# SH3 domain-binding glutamic acid-rich-like protein 1 (SH3BGRL), Equus caballus

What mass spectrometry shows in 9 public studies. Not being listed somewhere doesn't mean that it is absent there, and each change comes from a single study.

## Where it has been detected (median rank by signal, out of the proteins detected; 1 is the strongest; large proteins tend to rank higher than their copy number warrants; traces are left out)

* deep digital flexor tendon; rank 180 of 3900 (1 study)
* superficial digital flexor tendon; rank 200 of 4600 (1 study)
* common digital extensor tendon; rank 200 of 3800 (1 study)
* blood serum; rank 59 of 110 (1 study)
* endometrium; rank 320 of 2000 (1 study)
* myofibroblasts; rank 410 of 3200 (1 study)
* articular cartilage; rank 500 of 3000 (1 study)
* right atrium; rank 610 of 3900 (2 studies, 490 to 730)
* left atrium; rank 600 of 3100 (3 studies, 480 to 870)
* right ventricle; rank 1000 of 4600 (1 study)
* left ventricle; rank 920 of 3600 (2 studies, 720 to 1100)
* dental pulp; rank 470 of 880 (1 study)